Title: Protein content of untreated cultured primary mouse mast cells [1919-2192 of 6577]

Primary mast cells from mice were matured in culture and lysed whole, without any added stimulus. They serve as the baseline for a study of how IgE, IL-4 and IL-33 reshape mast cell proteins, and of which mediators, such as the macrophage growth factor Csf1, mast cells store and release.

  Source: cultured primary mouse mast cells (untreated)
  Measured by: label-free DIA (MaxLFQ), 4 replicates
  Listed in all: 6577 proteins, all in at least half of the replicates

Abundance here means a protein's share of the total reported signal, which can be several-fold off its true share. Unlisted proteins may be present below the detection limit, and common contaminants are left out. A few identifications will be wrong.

gene,protein name,abundance (ppm)
Ankrd13a,Ankyrin repeat domain-containing protein 13A,56
Mki67,Proliferation marker protein Ki-67,56
Nup58,Nucleoporin p58/p45,56
8030462N17Rik,RIKEN cDNA 8030462N17 gene,56
Csnk2a2,Casein kinase II subunit alpha',56
Ddx42,ATP-dependent RNA helicase DDX42,56
Elf1,ETS-related transcription factor Elf-1,56
Chmp3,Charged multivesicular body protein 3,55
Samhd1,Deoxynucleoside triphosphate triphosphohydrolase SAMHD1,55
Bod1l,Biorientation of chromosomes in cell division protein 1-like 1,55
Gigyf2,GRB10-interacting GYF protein 2,55
Cic,Protein capicua homolog,55
Psme3ip1,PSME3-interacting protein,55
Asap1,"Arf-GAP with SH3 domain, ANK repeat and PH domain-containing protein 1",55
Ece1,Endothelin-converting enzyme 1,55
Esyt2,Extended synaptotagmin-2,55
Amdhd2,N-acetylglucosamine-6-phosphate deacetylase,55
Ttll12,Tubulin--tyrosine ligase-like protein 12,55
Renbp,N-acylglucosamine 2-epimerase,55
Chmp2b,Charged multivesicular body protein 2b,55
Tmem179b,Transmembrane protein 179B,55
Metap2,Methionine aminopeptidase 2,55
Lpcat3,Lysophospholipid acyltransferase 5,55
Gp1ba,Platelet glycoprotein Ib alpha chain,55
Pdcl3,Phosducin-like protein 3,55
Foxk1,Forkhead box protein K1,54
Phax,Phosphorylated adapter RNA export protein,54
Irf2bpl,Probable E3 ubiquitin-protein ligase IRF2BPL,54
Add1,Alpha-adducin,54
Rapgef2,Rap guanine nucleotide exchange factor 2,54
Saal1,Protein SAAL1,54
Gnpda1,Glucosamine-6-phosphate deaminase 1,54
Ifi35,Interferon-induced 35 kDa protein homolog,54
Rbm14,RNA-binding protein 14,54
Dcps,m7GpppX diphosphatase,54
Sugp1,SURP and G-patch domain-containing protein 1,54
Adh5,Alcohol dehydrogenase class-3,54
Irgm1,Immunity-related GTPase family M protein 1,54
Ddx19a,ATP-dependent RNA helicase DDX19A,54
Dad1,Dolichyl-diphosphooligosaccharide--protein glycosyltransferase subunit DAD1,54
Ecpas,Proteasome adapter and scaffold protein ECM29,54
Ddx23,RNA helicase,54
Zfp36l2,mRNA decay activator protein ZFP36L2,54
Trip10,Cdc42-interacting protein 4,54
Cherp,Calcium homeostasis endoplasmic reticulum protein,54
Sucla2,"Succinate--CoA ligase [ADP-forming] subunit beta, mitochondrial",54
Cetn2,Centrin-2,54
Ppp1r8,Nuclear inhibitor of protein phosphatase 1,54
Rgs12,Regulator of G-protein signaling 12,54
Stoml2,"Stomatin-like protein 2, mitochondrial",54
Ctcf,Transcriptional repressor CTCF,54
Znf830,Zinc finger protein 830,54
Mia3,Transport and Golgi organization protein 1 homolog,54
Hibadh,"3-hydroxyisobutyrate dehydrogenase, mitochondrial",54
Gga1,ADP-ribosylation factor-binding protein GGA1,54
Dld,"Dihydrolipoyl dehydrogenase, mitochondrial",54
Rpa1,Replication protein A 70 kDa DNA-binding subunit,54
Akr7a2,Aflatoxin B1 aldehyde reductase member 2,54
Myo5a,Unconventional myosin-Va,54
Prpsap2,Phosphoribosyl pyrophosphate synthase-associated protein 2,54
Isy1,Pre-mRNA-splicing factor ISY1 homolog,54
Ccdc9,Coiled-coil domain-containing protein 9,54
Chn2,Chimaerin,54
Rufy1,RUN and FYVE domain-containing protein 1,54
Syne3,Nesprin-3,53
Itsn2,Intersectin-2,53
Ube2c,Ubiquitin-conjugating enzyme E2 C,53
Hdac1,Histone deacetylase 1,53
Chchd4,Mitochondrial intermembrane space import and assembly protein 40,53
Polr2e,"DNA-directed RNA polymerases I, II, and III subunit RPABC1",53
Sec62,Translocation protein SEC62,53
Ogdh,2-oxoglutarate dehydrogenase complex component E1,53
Snrpb/Snrpn,Small nuclear ribonucleoprotein-associated protein B,53
Washc3,WASH complex subunit 3,53
Actr10,Actin-related protein 10,53
Necap1,Adaptin ear-binding coat-associated protein 1,53
Gipc1,PDZ domain-containing protein GIPC1,53
Mindy2,Ubiquitin carboxyl-terminal hydrolase MINDY-2,53
Lat2,Linker for activation of T-cells family member 2,53
Rap1b,Ras-related protein Rap-1b,53
Larp7,La-related protein 7,53
Pitrm1,"Presequence protease, mitochondrial",53
Prpf3,U4/U6 small nuclear ribonucleoprotein Prp3,53
Impdh2,Inosine-5'-monophosphate dehydrogenase 2,53
Itprid2,Protein ITPRID2,53
Idh3g,"Isocitrate dehydrogenase [NAD] subunit gamma 1, mitochondrial",53
Limk1,LIM domain kinase 1,53
Cab39,Calcium-binding protein 39,53
Setd2,Histone-lysine N-methyltransferase SETD2,53
Pon3,Serum paraoxonase/lactonase 3,53
Fam98b,Protein FAM98B,52
Ctbp1,C-terminal-binding protein 1,52
Tbc1d1,TBC1 domain family member 1,52
Srp19,Signal recognition particle 19 kDa protein,52
Susd6,Sushi domain-containing protein 6,52
Ndufaf2,NADH dehydrogenase [ubiquinone] 1 alpha subcomplex assembly factor 2,52
Trim47,E3 ubiquitin-protein ligase TRIM47,52
Dnajc3,DnaJ homolog subfamily C member 3,52
Aftph,Aftiphilin,52
Smarca4,SWI/SNF-related matrix-associated actin-dependent regulator of chromatin subfamily A member 4,52
Babam2,BRISC and BRCA1-A complex member 2,52
Cd2bp2,CD2 antigen cytoplasmic tail-binding protein 2,52
Pmvk,Phosphomevalonate kinase,52
Pfas,Phosphoribosylformylglycinamidine synthase,52
Fxn,"Frataxin, mitochondrial",52
Prkaa1,5'-AMP-activated protein kinase catalytic subunit alpha-1,52
Dnpep,Aspartyl aminopeptidase,52
Prpf40a,Pre-mRNA-processing factor 40 homolog A,52
Sptlc2,Serine palmitoyltransferase 2,51
Pgm2,Phosphopentomutase,51
Slc2a1,"Solute carrier family 2, facilitated glucose transporter member 1",51
Max,Protein max,51
Nbeal2,Neurobeachin-like protein 2,51
Cd300a,CMRF35-like molecule 8,51
Ilk,Scaffold protein ILK,51
Csnk1d,Casein kinase I isoform delta,51
Eif4a3,Eukaryotic initiation factor 4A-III,51
Lonp1,"Lon protease homolog, mitochondrial",51
Tomm70,Mitochondrial import receptor subunit TOM70,51
Hscb,Iron-sulfur cluster co-chaperone protein HscB,51
Rcor1,REST corepressor 1,51
Emc2,ER membrane protein complex subunit 2,51
Nhp2,H/ACA ribonucleoprotein complex subunit 2,51
Bub3,Mitotic checkpoint protein BUB3,51
Gtpbp4,GTP-binding protein 4,51
Nup35,Nucleoporin NUP35,51
Acsf2,"Medium-chain acyl-CoA ligase ACSF2, mitochondrial",51
Usp47,Ubiquitin carboxyl-terminal hydrolase 47,51
Pdlim7,PDZ and LIM domain protein 7,51
Tgfbr1,TGF-beta receptor type-1,51
Trnt1,"CCA tRNA nucleotidyltransferase 1, mitochondrial",51
Ptpn2,Tyrosine-protein phosphatase non-receptor type 2,51
Lsm2,U6 snRNA-associated Sm-like protein LSm2,51
Rab8a,Ras-related protein Rab-8A,51
Larp4,La-related protein 4,51
Nat2,Arylamine N-acetyltransferase 2,51
Lrch4,Leucine-rich repeat and calponin homology domain-containing protein 4,51
Cenpv,Centromere protein V,51
Pin4,Peptidyl-prolyl cis-trans isomerase NIMA-interacting 4,51
Ndufb1,NADH dehydrogenase [ubiquinone] 1 beta subcomplex subunit 1,50
Pik3ip1,Phosphoinositide-3-kinase-interacting protein 1,50
Runx3,Runt-related transcription factor 3,50
Amph,Amphiphysin,50
Atf1,Cyclic AMP-dependent transcription factor ATF-1,50
Spryd3,SPRY domain-containing 3,50
Akr1e2,"1,5-anhydro-D-fructose reductase",50
Camk2d,Calcium/calmodulin-dependent protein kinase type II subunit delta,50
Notch2,Neurogenic locus notch homolog protein 2,50
Trappc8,Trafficking protein particle complex 8,50
Top2b,DNA topoisomerase 2-beta,50
Nup88,Nuclear pore complex protein Nup88,50
Pik3cg,"Phosphatidylinositol 4,5-bisphosphate 3-kinase catalytic subunit gamma isoform",50
Czib,CXXC motif containing zinc binding protein,50
Sf3b5,Splicing factor 3B subunit 5,50
Apbb1ip,Amyloid beta A4 precursor protein-binding family B member 1-interacting protein,50
Pik3r6,Phosphoinositide 3-kinase regulatory subunit 6,50
Mcm2,DNA replication licensing factor MCM2,50
Mia2,Melanoma inhibitory activity protein 2,50
Ap1b1,AP-1 complex subunit beta-1,50
Kcna2,Potassium voltage-gated channel subfamily A member 2,50
Gdi1,Rab GDP dissociation inhibitor alpha,50
Cpsf7,Cleavage and polyadenylation specificity factor subunit 7,50
Casp7,Caspase-7,50
Arsa,Arylsulfatase A,50
Ubtf,Nucleolar transcription factor 1,49
Crkl,Crk-like protein,49
Tmem167a,Protein kish-A,49
Commd6,COMM domain-containing protein 6,49
Mtmr3,"Phosphatidylinositol-3,5-bisphosphate 3-phosphatase MTMR3",49
Atxn10,Ataxin-10,49
Eif3e,Eukaryotic translation initiation factor 3 subunit E,49
Coro2a,Coronin-2A,49
Nelfe,Negative elongation factor E,49
Ndufa10,"NADH dehydrogenase [ubiquinone] 1 alpha subcomplex subunit 10, mitochondrial",49
Slc15a4,Solute carrier family 15 member 4,49
Srp54,Signal recognition particle subunit SRP54,49
Rnaseh2b,Ribonuclease H2 subunit B,49
Spart,Spartin,49
Aldh16a1,Aldehyde dehydrogenase family 16 member A1,49
Sec11c,Signal peptidase complex catalytic subunit SEC11C,49
Cd300lf,CMRF35-like molecule 1,49
Nup54,Nuclear pore complex protein Nup54,49
Tusc1,Tumor suppressor candidate gene 1 protein homolog,49
Elmo2,Engulfment and cell motility protein 2,49
Mvk,Mevalonate kinase,49
Sgsh,Heparan N-sulfatase,49
Rel,Proto-oncogene c-Rel,49
Akap8,A-kinase anchor protein 8,49
Gaa,Lysosomal alpha-glucosidase,49
Aoah,Acyloxyacyl hydrolase,49
Rab3gap2,Rab3 GTPase-activating protein non-catalytic subunit,49
Brd3,Bromodomain-containing protein 3,49
Nek7,Serine/threonine-protein kinase Nek7,49
Gtf2e2,General transcription factor IIE subunit 2,49
Cert1,Ceramide transfer protein,49
Pdhx,"Pyruvate dehydrogenase protein X component, mitochondrial",48
Kpna3,Importin subunit alpha-4,48
Flii,Protein flightless-1 homolog,48
Dync1li2,Cytoplasmic dynein 1 light intermediate chain 2,48
Psmd5,26S proteasome non-ATPase regulatory subunit 5,48
Fcgr3,Low affinity immunoglobulin gamma Fc region receptor III,48
Nqo2,Ribosyldihydronicotinamide dehydrogenase [quinone],48
Nup133,Nuclear pore complex protein Nup133,48
Tle3,Transducin-like enhancer protein 3,48
Hectd1,E3 ubiquitin-protein ligase HECTD1,48
Rad23a,UV excision repair protein RAD23 homolog A,48
Gcn1,Stalled ribosome sensor GCN1,48
Iws1,Protein IWS1 homolog,48
Psmd10,26S proteasome non-ATPase regulatory subunit 10,48
Ripor1,Rho family-interacting cell polarization regulator 1,48
Nceh1,Neutral cholesterol ester hydrolase 1,48
Ppp2r2a,Serine/threonine-protein phosphatase 2A 55 kDa regulatory subunit B alpha isoform,48
Prkaca,cAMP-dependent protein kinase catalytic subunit alpha,48
Bmp2k,BMP-2-inducible protein kinase,48
Zc3h14,Zinc finger CCCH domain-containing protein 14,48
Timm8a1,Mitochondrial import inner membrane translocase subunit Tim8 A,48
Golgb1,"Golgi autoantigen, golgin subfamily b, macrogolgin 1",48
Pnpo,Pyridoxine-5'-phosphate oxidase,48
Mlph,Melanophilin,48
Maoa,Amine oxidase [flavin-containing] A,48
Aldh18a1,Delta-1-pyrroline-5-carboxylate synthase,48
Vac14,Protein VAC14 homolog,48
Ccdc93,Coiled-coil domain-containing protein 93,48
Ppid,Peptidyl-prolyl cis-trans isomerase D,48
Lypla2,Acyl-protein thioesterase 2,48
Dnajc7,DnaJ homolog subfamily C member 7,48
Vps11,Vacuolar protein sorting-associated protein 11 homolog,48
Cacybp,Calcyclin-binding protein,48
Eif2d,Eukaryotic translation initiation factor 2D,48
Scarb1,Scavenger receptor class B member 1,48
Dnaja1,DnaJ homolog subfamily A member 1,47
Ptpn18,Tyrosine-protein phosphatase non-receptor type 18,47
Rapgef6,Rap guanine nucleotide exchange factor (GEF) 6,47
Ndufb3,NADH dehydrogenase [ubiquinone] 1 beta subcomplex subunit 3,47
Eif3i,Eukaryotic translation initiation factor 3 subunit I,47
Ubqln4,Ubiquilin-4,47
Acadvl,"Very long-chain specific acyl-CoA dehydrogenase, mitochondrial",47
Gss,Glutathione synthetase,47
Alg13,UDP-N-acetylglucosamine transferase subunit ALG13,47
Epn1,Epsin-1,47
Cmtr1,Cap-specific mRNA (nucleoside-2'-O-)-methyltransferase 1,47
Slmap,Sarcolemmal membrane-associated protein,47
Dnajc1,DnaJ homolog subfamily C member 1,47
Dennd4b,DENN domain-containing protein 4B,47
Mbd2,Methyl-CpG-binding domain protein 2,47
Xpo1,Exportin-1,47
Parp4,Protein mono-ADP-ribosyltransferase PARP4,47
Amot,Angiomotin,47
Cuedc2,CUE domain-containing protein 2,47
Dag1,Dystroglycan 1,47
Trim25,E3 ubiquitin/ISG15 ligase TRIM25,47
Hps5,BLOC-2 complex member HPS5,47
Lin7c,Protein lin-7 homolog C,47
Cad,Multifunctional protein CAD,47
Nt5c3b,7-methylguanosine phosphate-specific 5'-nucleotidase,47
Nfatc1,"Nuclear factor of activated T-cells, cytoplasmic 1",47
Adprh,ADP-ribosylhydrolase ARH1,47
Rgs14,Regulator of G-protein signaling 14,47
Itpr2,"Inositol 1,4,5-trisphosphate-gated calcium channel ITPR2",47
Tbc1d13,TBC1 domain family member 13,47
Ddb1,DNA damage-binding protein 1,47
Tmx4,Thioredoxin-related transmembrane protein 4,47
Top2a,DNA topoisomerase 2-alpha,47
Gch1,GTP cyclohydrolase 1,46
Srpk1,SRSF protein kinase 1,46
Rgs13,Regulator of G-protein signaling 13,46
Ppp1cc,Serine/threonine-protein phosphatase PP1-gamma catalytic subunit,46
Strap,Serine-threonine kinase receptor-associated protein,46
Vps29,Vacuolar protein sorting-associated protein 29,46
Cisd1,CDGSH iron-sulfur domain-containing protein 1,46
Emc4,ER membrane protein complex subunit 4,46
Ncbp3,Nuclear cap-binding protein subunit 3,46
Prpf38b,Pre-mRNA-splicing factor 38B,46
Map4k4,Mitogen-activated protein kinase kinase kinase kinase 4,46